Oryza sativa Os01g0871500 protein (Os01g0871500)

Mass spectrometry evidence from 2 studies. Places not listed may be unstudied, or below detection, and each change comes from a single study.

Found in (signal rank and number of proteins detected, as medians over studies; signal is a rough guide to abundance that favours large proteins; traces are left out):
leaf  #3400 of 7000 (2 studies, 3100 to 3800)
seed  #3900 of 6000 (1 study)

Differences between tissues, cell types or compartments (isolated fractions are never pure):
Oryza sativa; seed vs leaf: 1.9x lower (n=3)